Proteins co-immunoprecipitated with the chaperonin subunit CCT3 from the nuclear fraction of human HEK293-F cells [1-143 of 286]

TRiC (CCT) is an eight-subunit chaperonin that is best known for folding proteins in the cytosol, but it is also found in the nucleus. Human HEK293-F cells were cross-linked with the cleavable cross-linker DSP and gently lysed. Nuclei were pelleted at low speed, washed and then solubilized by detergent and sonication. TRiC was pulled down from this nuclear lysate with an anti-CCT3 antibody and compared with pull-downs using non-specific rabbit IgG.

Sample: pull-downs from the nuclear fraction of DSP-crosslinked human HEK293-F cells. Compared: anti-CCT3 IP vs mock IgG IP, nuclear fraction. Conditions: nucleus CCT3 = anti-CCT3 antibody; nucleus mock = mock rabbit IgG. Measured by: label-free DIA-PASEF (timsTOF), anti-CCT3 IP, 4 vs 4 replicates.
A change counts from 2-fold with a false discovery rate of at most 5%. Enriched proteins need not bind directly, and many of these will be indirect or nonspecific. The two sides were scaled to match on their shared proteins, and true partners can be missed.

Of 1437 proteins compared, 286 were enriched.

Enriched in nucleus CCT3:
symbol	accession	description	fold	consistent_replicates
CCT3	P49368	T-complex protein 1 subunit gamma	14x	4/4
PDCD5	O14737	Programmed cell death protein 5	7.7x	4/4
VBP1	P61758	Prefoldin subunit 3	7.5x	4/4
CCT6A	P40227	T-complex protein 1 subunit zeta	6.8x	4/4
TCP1	P17987	T-complex protein 1 subunit alpha	6.8x	4/4
CCT8	P50990	T-complex protein 1 subunit theta	6.1x	4/4
PFDN1	O60925	Prefoldin subunit 1	6.1x	4/4
PFDN2	Q9UHV9	Prefoldin subunit 2	6x	4/4
PFDN4	Q9NQP4	Prefoldin subunit 4	5x	4/4
RAI14	Q9P0K7	Ankycorbin	4.5x	4/4
CCT2	P78371	T-complex protein 1 subunit beta	4.4x	4/4
KIDINS220	Q9ULH0	Kinase D-interacting substrate of 220 kDa	4.3x	4/4
CCT7	Q99832	T-complex protein 1 subunit eta	4.3x	4/4
CCT4	P50991	T-complex protein 1 subunit delta	4.2x	4/4
EPB41L3	A0A0A0MRA8	Erythrocyte membrane protein band 4.1 like 3	4.2x	4/4
CCT5	P48643	T-complex protein 1 subunit epsilon	3.3x	4/4
PPIL4	Q8WUA2	Peptidyl-prolyl cis-trans isomerase-like 4	2.5x	4/4
MPRIP	A0A494BZV2	Myosin phosphatase Rho-interacting protein	2.2x	4/4
DYNLL1	P63167	Dynein light chain 1, cytoplasmic	2.2x	4/4

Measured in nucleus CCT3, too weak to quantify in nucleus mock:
gene	accession	name	replicates_detected
CEP55	Q53EZ4	Centrosomal protein of 55 kDa	4/4
ZBED1	O96006	E3 SUMO-protein ligase ZBED1	4/4
ORC5	O43913	Origin recognition complex subunit 5	4/4
PFDN6	O15212	Prefoldin subunit 6	4/4
SATB1	Q01826	DNA-binding protein SATB1	4/4
UTP4	Q969X6	U3 small nucleolar RNA-associated protein 4 homolog	4/4
TRIM25	Q14258	E3 ubiquitin/ISG15 ligase TRIM25	4/4
GMNN	O75496	Geminin	4/4
CEP44	Q9C0F1	Centrosomal protein of 44 kDa	4/4
MAD1L1	Q9Y6D9	Mitotic spindle assembly checkpoint protein MAD1	4/4
XPR1	Q9UBH6	Solute carrier family 53 member 1	4/4
H1-3	P16402	Histone H1.3	4/4
NPAT	Q14207	Protein NPAT	4/4
DNAJC8	O75937	DnaJ homolog subfamily C member 8	4/4
TXNDC9	O14530	Thioredoxin domain-containing protein 9	4/4
KIF1A	A0A3B3IT28	plus-end-directed kinesin ATPase	4/4
HSPA2	P54652	Heat shock-related 70 kDa protein 2	4/4
NLRX1	Q86UT6	NLR family member X1	4/4
E5RI56	E5RI56	S-phase kinase-associated protein 1	4/4
TRIOBP	Q9H2D6	TRIO and F-actin-binding protein	4/4
HACD3	Q9P035	Very-long-chain (3R)-3-hydroxyacyl-CoA dehydratase 3	4/4
UBE2I	P63279	SUMO-conjugating enzyme UBC9	4/4
SIN3A	Q96ST3	Paired amphipathic helix protein Sin3a	4/4
CBX1	P83916	Chromobox protein homolog 1	4/4
TLK2	Q86UE8	Serine/threonine-protein kinase tousled-like 2	4/4
SMC5	Q8IY18	Structural maintenance of chromosomes protein 5	4/4
ILKAP	Q9H0C8	Integrin-linked kinase-associated serine/threonine phosphatase 2C	4/4
SKIC8	Q9GZS3	Superkiller complex protein 8	4/4
CENPF	P49454	Centromere protein F	4/4
CP	P00450	Ceruloplasmin	4/4
SCAF11	Q99590	Protein SCAF11	4/4
MBNL1	Q9NR56	Muscleblind-like protein 1	4/4
TP53BP1	Q12888	TP53-binding protein 1	4/4
KDM3B	Q7LBC6	Lysine-specific demethylase 3B	4/4
NDUFA4	O00483	Cytochrome c oxidase subunit NDUFA4	4/4
CCNB1	P14635	G2/mitotic-specific cyclin-B1	4/4
ZNF281	Q9Y2X9	Zinc finger protein 281	4/4
RCOR1	Q9UKL0	REST corepressor 1	4/4
MON2	Q7Z3U7	Protein MON2 homolog	4/4
PPIH	O43447	Peptidyl-prolyl cis-trans isomerase H	4/4
MYLK	Q15746	Myosin light chain kinase, smooth muscle	4/4
CLIC4	Q9Y696	Chloride intracellular channel protein 4	4/4
PDCL	Q13371	Phosducin-like protein	4/4
STRN4	Q9NRL3	Striatin-4	4/4
SRSF12	Q8WXF0	Serine/arginine-rich splicing factor 12	4/4
SENP3	Q9H4L4	Sentrin-specific protease 3	4/4
PSIP1	O75475	PC4 and SFRS1-interacting protein	4/4
CHAMP1	Q96JM3	Chromosome alignment-maintaining phosphoprotein 1	4/4
CDK4	P11802	Cyclin-dependent kinase 4	4/4
GAR1	Q9NY12	H/ACA ribonucleoprotein complex subunit 1	4/4
CIZ1	H0Y5D5	CDKN1A interacting zinc finger protein 1	4/4
PPP1R12C	Q9BZL4	Protein phosphatase 1 regulatory subunit 12C	4/4
NUP37	Q8NFH4	Nucleoporin Nup37	4/4
SNRPC	P09234	U1 small nuclear ribonucleoprotein C	4/4
PHF14	O94880	PHD finger protein 14	4/4
FOXK1	P85037	Forkhead box protein K1	4/4
NSRP1	Q9H0G5	Nuclear speckle splicing regulatory protein 1	4/4
GLYR1	Q49A26	Cytokine-like nuclear factor N-PAC	4/4
IMP4	Q96G21	U3 small nucleolar ribonucleoprotein protein IMP4	4/4
CIAO1	O76071	Probable cytosolic iron-sulfur protein assembly protein CIAO1	4/4
IWS1	Q96ST2	Protein IWS1 homolog	4/4
STRN	O43815	Striatin	4/4
GTF3C2	Q8WUA4	General transcription factor 3C polypeptide 2	4/4
IPO8	O15397	Importin-8	4/4
PDAP1	Q13442	28 kDa heat- and acid-stable phosphoprotein	4/4
TBCB	Q99426	Tubulin-folding cofactor B	4/4
TLE4	Q04727	Transducin-like enhancer protein 4	4/4
CUL3	Q13618	Cullin-3	4/4
YTHDC1	J3QR07	YTH domain-containing family protein	4/4
POLE	Q07864	DNA polymerase epsilon catalytic subunit A	4/4
XRCC1	P18887	DNA repair protein XRCC1	4/4
CDC40	O60508	Pre-mRNA-processing factor 17	4/4
PRPF38B	Q5VTL8	Pre-mRNA-splicing factor 38B	4/4
WASHC4	Q2M389	WASH complex subunit 4	4/4
NOC4L	Q9BVI4	Nucleolar complex protein 4 homolog	4/4
PDS5B	Q9NTI5	Sister chromatid cohesion protein PDS5 homolog B	4/4
CBX8	Q9HC52	Chromobox protein homolog 8	4/4
TRAPPC3	O43617	Trafficking protein particle complex subunit 3	4/4
ZHX2	Q9Y6X8	Zinc fingers and homeoboxes protein 2	4/4
ACSL4	O60488	Long-chain-fatty-acid--CoA ligase 4	4/4
COBL	O75128	Protein cordon-bleu	4/4
PIK3C2A	O00443	Phosphatidylinositol 4-phosphate 3-kinase C2 domain-containing subunit alpha	4/4
BCOR	Q6W2J9	BCL-6 corepressor	4/4
GTF2F1	P35269	General transcription factor IIF subunit 1	4/4
RRP1	P56182	Ribosomal RNA processing protein 1 homolog A	4/4
RRP15	Q9Y3B9	RRP15-like protein	4/4
RFC3	P40938	Replication factor C subunit 3	4/4
EXOC2	Q96KP1	Exocyst complex component 2	4/4
SATB2	Q9UPW6	DNA-binding protein SATB2	4/4
DCTN3	O75935	Dynactin subunit 3	4/4
SIPA1L1	O43166	Signal-induced proliferation-associated 1-like protein 1	4/4
PRC1	O43663	Protein regulator of cytokinesis 1	4/4
MYL6B	P14649	Myosin light chain 6B	4/4
TMEM209	Q96SK2	Transmembrane protein 209	4/4
PSMD8	R4GMR5	26S proteasome non-ATPase regulatory subunit 8	4/4
PPHLN1	Q8NEY8	Periphilin-1	4/4
STRN3	Q13033	Striatin-3	4/4
CYFIP1	Q7L576	Cytoplasmic FMR1-interacting protein 1	4/4
ROCK2	O75116	Rho-associated protein kinase 2	4/4
RNF214	Q8ND24	RING finger protein 214	4/4
CCDC85C	A6NKD9	Coiled-coil domain-containing protein 85C	4/4
RBBP5	Q15291	Retinoblastoma-binding protein 5	4/4
POLR2C	P19387	DNA-directed RNA polymerase II subunit RPB3	4/4
XPO6	Q96QU8	Exportin-6	4/4
CEP290	O15078	Centrosomal protein of 290 kDa	4/4
ATF7IP	Q6VMQ6	Activating transcription factor 7-interacting protein 1	4/4
ATMIN	O43313	ATM interactor	4/4
INTS2	Q9H0H0	Integrator complex subunit 2	4/4
FTL	P02792	Ferritin light chain	4/4
SRGAP2	O75044	SLIT-ROBO Rho GTPase-activating protein 2	4/4
FAM50A	Q14320	Protein FAM50A	4/4
MED1	Q15648	Mediator of RNA polymerase II transcription subunit 1	4/4
NHERF1	O14745	Na(+)/H(+) exchange regulatory cofactor NHE-RF1	4/4
FAM89A	Q96GI7	Protein FAM89A	4/4
CASP8AP2	Q9UKL3	CASP8-associated protein 2	4/4
DST	A0A7P0T890	Dystonin	4/4
MISP3	Q96FF7	Uncharacterized protein MISP3	4/4
SNX5	Q9Y5X3	Sorting nexin-5	4/4
PSMC5	P62195	26S proteasome regulatory subunit 8	4/4
COMMD9	Q9P000	COMM domain-containing protein 9	4/4
PSMD2	Q13200	26S proteasome non-ATPase regulatory subunit 2	4/4
TES	Q9UGI8	Testin	4/4
INCENP	Q9NQS7	Inner centromere protein	4/4
LRWD1	Q9UFC0	Leucine-rich repeat and WD repeat-containing protein 1	4/4

The bait's TRiC partner subunits and prefoldin are enriched here too, but less strongly than in cytoplasmic pull-downs. Nuclear proteins such as SATB1, ORC5, geminin and UTP4 appear alongside them. The low-speed nuclear pellet also carries some mitochondrial and membrane material, so hits such as ACSL4 need not be nuclear partners.